== Rattus norvegicus Inpp5b – Type II inositol 1,4,5-trisphosphate 5-phosphatase ==

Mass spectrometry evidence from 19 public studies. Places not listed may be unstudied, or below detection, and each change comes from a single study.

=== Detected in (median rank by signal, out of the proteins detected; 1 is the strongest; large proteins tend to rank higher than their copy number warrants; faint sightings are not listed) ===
- thymus  #1000 of 3800 (1 study)
- spinal cord  #1600 of 6700 (2 studies, 950 to 2300)
- heart primordium  #2200 of 7200 (1 study)
- neurointermediate lobe of pituitary  #2300 of 7400 (2 studies, 1900 to 2700)
- cultured neuronal cells  #2100 of 6300 (1 study)
- cerebellar white matter  #2000 of 4900 (1 study)
- liver  #2100 of 5200 (2 studies, 1100 to 3200)
- kidney  #3000 of 7600 (2 studies, 2400 to 3600)
- PC12 cells  #2300 of 3900 (1 study)
- cerebellum molecular layer  #2900 of 5100 (1 study)
- NR8383 cells  #3100 of 6000 (1 study)
- hippocampus  #3800 of 8500 (2 studies, 3700 to 3900)
- frontal cortex  #3600 of 6700 (1 study)
- primitive heart tube  #3900 of 7100 (1 study)
- kidney tubules  #3800 of 5900 (1 study)
- glomerulus  #4000 of 6200 (1 study)
- INS-1E cells  #5700 of 10000 (1 study)

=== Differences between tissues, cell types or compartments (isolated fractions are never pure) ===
- femoral bone tissue of rats; defect callus with scaffold vs contralateral bone, non-diabetic rats, 21 days: 1.7-fold lower (n=4)
- femoral bone tissue of rats; defect callus with scaffold vs contralateral bone, diabetic rats, 21 days: 1.5-fold lower (n=4)
- Rattus norvegicus INS-1E cells; cytoplasm vs total lysate: 1.6-fold higher (n=3)